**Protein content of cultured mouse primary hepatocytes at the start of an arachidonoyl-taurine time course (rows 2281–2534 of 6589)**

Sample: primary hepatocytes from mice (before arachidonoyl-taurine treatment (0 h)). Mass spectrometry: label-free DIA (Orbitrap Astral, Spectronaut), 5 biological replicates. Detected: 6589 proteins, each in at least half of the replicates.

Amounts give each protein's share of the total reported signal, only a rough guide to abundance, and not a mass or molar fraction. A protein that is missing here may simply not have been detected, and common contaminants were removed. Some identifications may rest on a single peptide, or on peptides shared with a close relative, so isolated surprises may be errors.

Fubp3 [A2AJ72] | 27 ppm
Pls1 [Q3V0K9] | 26 ppm
Hrg [Q9ESB3] | 26 ppm
Pter [Q60866] | 26 ppm
Hnrnph3 [D3YWT1] | 26 ppm
Neu1 [O35657] | 26 ppm
Polr2b [Q8CFI7] | 26 ppm
Stt3b [Q3TDQ1] | 26 ppm
Cutc [Q9D8X1] | 26 ppm
Efr3a [Q8BG67] | 26 ppm
Mrps12 [O35680] | 26 ppm
Ecm1 [Q61508] | 26 ppm
Rae1 [Q8C570] | 26 ppm
Rhoc [Q62159] | 26 ppm
Parp1 [P11103] | 26 ppm
Myadm [O35682] | 26 ppm
Usp39 [Q3TIX9] | 26 ppm
Sult3a1 [O35403] | 26 ppm
Proc [P33587] | 26 ppm
Ppox [P51175] | 26 ppm
Slc6a6 [O35316] | 26 ppm
Ubqln1 [Q8R317] | 26 ppm
Acss2 [Q9QXG4] | 26 ppm
Emc10 [Q3TAS6] | 26 ppm
C2cd2l [Q80X80] | 26 ppm
Sntb2 [Q61235] | 26 ppm
Abca1 [P41233] | 26 ppm
Ccdc127 [Q3TC33] | 26 ppm
Heatr1 [G3X9B1] | 26 ppm
Sirt3 [Q8R104] | 26 ppm
Utp18 [Q5SSI6] | 26 ppm
Sfxn3 [Q91V61] | 26 ppm
Yes1 [Q04736] | 26 ppm
Hdgfl2 [Q3UMU9] | 26 ppm
Napsa [O09043] | 26 ppm
Apof [Q91V80] | 26 ppm
Aox3 [G3X982] | 26 ppm
Mfn1 [Q811U4] | 26 ppm
Smc3 [Q9CW03] | 26 ppm
Bet1 [O35623] | 26 ppm
S100a10 [P08207] | 26 ppm
Map1lc3a [Q91VR7] | 25 ppm
Iars1 [Q8BU30] | 25 ppm
Gars1 [Q9CZD3] | 25 ppm
Pet100 [P0DJE0] | 25 ppm
Tfg [Q9Z1A1] | 25 ppm
Wdr36 [Q3TAQ9] | 25 ppm
Epha2 [Q03145] | 25 ppm
Nhlrc3 [Q8CCH2] | 25 ppm
Mrpl54 [Q9CPW3] | 25 ppm
Pgd [Q9DCD0] | 25 ppm
Arg2 [O08691] | 25 ppm
Krtcap2 [Q5RL79] | 25 ppm
Sdhaf2 [Q8C6I2] | 25 ppm
Golph3 [Q9CRA5] | 25 ppm
Rtp4 [Q9ER80] | 25 ppm
Nectin2 [P32507] | 25 ppm
Sart1 [Q9Z315] | 25 ppm
Strap [Q9Z1Z2] | 25 ppm
Metap1d [Q9CPW9] | 25 ppm
Mrpl2 [Q9D773] | 25 ppm
Tmod2 [Q9JKK7] | 25 ppm
Esrp2 [Q8K0G8] | 25 ppm
Rnf5 [O35445] | 25 ppm
Gss [P51855] | 25 ppm
Cyp20a1 [Q8BKE6] | 25 ppm
Dnajc25 [A2ALW5] | 25 ppm
Ppil1 [Q9D0W5] | 25 ppm
Lypla2 [Q9WTL7] | 25 ppm
Abcd1 [P48410] | 25 ppm
Lyar [Q08288] | 25 ppm
Elmod2 [Q8BGF6] | 25 ppm
Srp14 [P16254] | 25 ppm
Trim14 [Q8BVW3] | 25 ppm
Rad21 [Q61550] | 25 ppm
Actl6a [Q9Z2N8] | 25 ppm
Chtop [Q9CY57] | 25 ppm
Svil [Q8K4L3] | 25 ppm
Alad [P10518] | 25 ppm
Ebpl [Q9D0P0] | 25 ppm
Epb41l2 [O70318] | 25 ppm
Yipf5 [Q9EQQ2] | 25 ppm
Znf638 [Q61464] | 25 ppm
Ube2j1 [Q9JJZ4] | 25 ppm
Aurkaip1 [Q9DCJ7] | 25 ppm
Col18a1 [P39061] | 25 ppm
Ist1 [Q9CX00] | 25 ppm
Akr1c12 [Q9JLI0] | 24 ppm
Larp1 [Q6ZQ58] | 24 ppm
Zc3h14 [Q8BJ05] | 24 ppm
Sec14l4 [Q8R0F9] | 24 ppm
Sigmar1 [O55242] | 24 ppm
Dhfr [P00375] | 24 ppm
Cyp8b1 [O88962] | 24 ppm
Smpdl3a [P70158] | 24 ppm
Gda [Q9R111] | 24 ppm
Ap1m1 [P35585] | 24 ppm
Vwa5a [Q99KC8] | 24 ppm
Ppid [Q9CR16] | 24 ppm
Eps15l1 [Q60902] | 24 ppm
Hdac1 [O09106] | 24 ppm
Agk [Q9ESW4] | 24 ppm
Mtres1 [Q9CQF4] | 24 ppm
Helz2 [E9QAM5] | 24 ppm
Sec16b [Q91XT4] | 24 ppm
Sar1a [P36536] | 24 ppm
Timm22 [Q9CQ85] | 24 ppm
Mov10 [P23249] | 24 ppm
Wdr18 [Q4VBE8] | 24 ppm
Prrc2a [Q7TSC1] | 24 ppm
Nup43 [P59235] | 24 ppm
Ptpn1 [P35821] | 24 ppm
Srsf9 [Q9D0B0] | 24 ppm
Flii [Q9JJ28] | 24 ppm
Cd2ap [Q9JLQ0] | 24 ppm
Get3 [O54984] | 24 ppm
H2-Q1 [O19441] | 24 ppm
Ndufc1 [Q9CQY9] | 24 ppm
Mrpl3 [Q99N95] | 24 ppm
Parp9 [Q8CAS9] | 24 ppm
Ttc38 [A3KMP2] | 24 ppm
Gal3st4 [Q3V1B8] | 24 ppm
Kansl1l [Q5DTI6] | 24 ppm
Mthfd1l [Q3V3R1] | 24 ppm
Trabd [Q99JY4] | 24 ppm
Specc1 [Q5SXY1] | 24 ppm
Ppig [A2AR02] | 24 ppm
Lrrc8a [Q80WG5] | 24 ppm
Nop14 [Q8R3N1] | 24 ppm
Lsm4 [Q9QXA5] | 23 ppm
Eif4h [Q9WUK2] | 23 ppm
Itprid2 [Q922B9] | 23 ppm
Acaca [Q5SWU9] | 23 ppm
Map4 [P27546] | 23 ppm
Zyx [Q62523] | 23 ppm
Sqle [P52019] | 23 ppm
Mrps21 [P58059] | 23 ppm
Gls [D3Z7P3] | 23 ppm
Osbpl8 [B9EJ86] | 23 ppm
Vmp1 [Q99KU0] | 23 ppm
Tspan9 [Q8BJU2] | 23 ppm
Fcgr2 [P08101] | 23 ppm
Cdc73 [Q8JZM7] | 23 ppm
Sigirr [Q9JLZ8] | 23 ppm
Gla [P51569] | 23 ppm
Pelp1 [Q9DBD5] | 23 ppm
Cdh1 [P09803] | 23 ppm
Ftsj3 [Q9DBE9] | 23 ppm
Lmo7 [A0AAQ4VMW3] | 23 ppm
Abcg2 [Q7TMS5] | 23 ppm
Ddx6 [P54823] | 23 ppm
Plrg1 [Q922V4] | 23 ppm
Ppt2 [O35448] | 23 ppm
Exosc4 [Q921I9] | 23 ppm
Mrpl57 [Q9CQF8] | 23 ppm
Uqcc2 [Q9CQY6] | 23 ppm
Pigbos1 [A0A5F8MPY0] | 23 ppm
Acp1 [Q9D358] | 23 ppm
Ermp1 [Q3UVK0] | 23 ppm
Kpna3 [O35344] | 23 ppm
Retsat [Q64FW2] | 23 ppm
Zcchc8 [Q9CYA6] | 23 ppm
Hmbs [P22907] | 23 ppm
Hgs [Q99LI8] | 23 ppm
Itpr1 [P11881] | 23 ppm
Luc7l2 [Q7TNC4] | 23 ppm
Atp2b3 [Q0VF55] | 23 ppm
Tuba1c [P68373] | 23 ppm
Hnrnpll [Q921F4] | 23 ppm
Cpne3 [Q8BT60] | 23 ppm
Dpm3 [Q9D1Q4] | 23 ppm
Sdhaf4 [Q8BTE0] | 23 ppm
Pdf [S4R2K0] | 23 ppm
Cd302 [Q9DCG2] | 23 ppm
Rps27a [P62983] | 23 ppm
Naaa [Q9D7V9] | 23 ppm
Sdf2 [Q9DCT5] | 23 ppm
Larp4b [Q6A0A2] | 23 ppm
Tmem115 [Q9WUH1] | 23 ppm
Inf2 [Q0GNC1] | 23 ppm
Mafg [O54790] | 23 ppm
Ltf [P08071] | 23 ppm
Kank2 [Q8BX02] | 23 ppm
Agpat2 [Q8K3K7] | 23 ppm
Polr2a [P08775] | 23 ppm
Paf1 [Q8K2T8] | 22 ppm
Ifi211 [P0DOV1] | 22 ppm
Cfh [P06909] | 22 ppm
Armc10 [Q9D0L7] | 22 ppm
Luc7l3 [Q5SUF2] | 22 ppm
Ppih [Q9D868] | 22 ppm
Vamp5 [Q9Z2P8] | 22 ppm
Atp6v1c1 [Q9Z1G3] | 22 ppm
Mical2 [Q8BML1] | 22 ppm
Kdm5a [Q3UXZ9] | 22 ppm
Emd [O08579] | 22 ppm
Hsph1 [Q61699] | 22 ppm
Zfpl1 [Q9DB43] | 22 ppm
C1galt1 [Q9JJ06] | 22 ppm
Slc12a4 [Q9JIS8] | 22 ppm
Wbp11 [Q923D5] | 22 ppm
Slc27a4 [Q91VE0] | 22 ppm
Hpcal1 [P62748] | 22 ppm
Gpam [Q61586] | 22 ppm
Slc11a2 [P49282] | 22 ppm
Cyp26a1 [O55127] | 22 ppm
Prss3b [Q9CPN9] | 22 ppm
Lipt1 [Q8VCM4] | 22 ppm
Gckr [Q91X44] | 22 ppm
Cotl1 [Q9CQI6] | 22 ppm
Triobp [Q99KW3] | 22 ppm
Serinc3 [Q9QZI9] | 22 ppm
Mfap1a/Mfap1b [C0HKD8] | 22 ppm
Ndst1 [Q3UHN9] | 22 ppm
Ifngr1 [P15261] | 22 ppm
Eif2a [Q8BJW6] | 22 ppm
Gm4846 [B2RWH8] | 22 ppm
Gstt2 [Q61133] | 22 ppm
Cdc42ep1 [Q91W92] | 22 ppm
Gimap4 [Q99JY3] | 22 ppm
Zdhhc5 [Q8VDZ4] | 22 ppm
Ddx27 [Q921N6] | 22 ppm
Numb [Q9QZS3] | 22 ppm
Ehd4 [Q9EQP2] | 22 ppm
Mpv17 [P19258] | 22 ppm
Gcc2 [Q8CHG3] | 22 ppm
Tom1 [O88746] | 22 ppm
Akap8 [Q9DBR0] | 22 ppm
Use1 [Q9CQ56] | 22 ppm
Ndufaf7 [Q9CWG8] | 22 ppm
Mfsd4b1 [Q8VCV9] | 22 ppm
Acox3 [Q9EPL9] | 22 ppm
Smarcd2 [Q99JR8] | 22 ppm
Bud31 [Q6PGH1] | 22 ppm
Acy3 [Q91XE4] | 22 ppm
Sirt4 [Q8R216] | 22 ppm
Uqcc4 [Q6RUT7] | 22 ppm
Cln5 [Q3UMW8] | 21 ppm
Ogfr [Q99PG2] | 21 ppm
Nap1l4 [Q78ZA7] | 21 ppm
Phldb2 [Q8K1N2] | 21 ppm
Hmgb2 [P30681] | 21 ppm
Ywhaq [P68254] | 21 ppm
Trmt11 [Q9CWH5] | 21 ppm
Tollip [Q9QZ06] | 21 ppm
Armc1 [Q9D7A8] | 21 ppm
Cwc22 [Q8C5N3] | 21 ppm
Ptp4a1 [Q63739] | 21 ppm
Hamp [Q9EQ21] | 21 ppm
UPF0235 protein C15orf40 homolog (Q9CRC3) | 21 ppm
Slc25a16 [Q8C0K5] | 21 ppm
Mtnd5 [P03921] | 21 ppm
Rap2c [Q8BU31] | 21 ppm
Atp6v0a1 [Q9Z1G4] | 21 ppm